== LOC107954515 (Late embryogenesis abundant protein Lea14-A), Gossypium hirsutum ==

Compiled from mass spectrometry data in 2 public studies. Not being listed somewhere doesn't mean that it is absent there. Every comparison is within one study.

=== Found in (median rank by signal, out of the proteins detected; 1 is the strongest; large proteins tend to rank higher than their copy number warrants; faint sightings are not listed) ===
- pollen, uninucleate microspore stage	no. 410 of 4400 (1 study)
- mature pollen	no. 480 of 4400 (1 study)
- pollen, binucleate microspore stage	no. 740 of 4500 (1 study)
- anther	no. 950 of 3100 (1 study)
- pollen	no. 520 of 810 (1 study)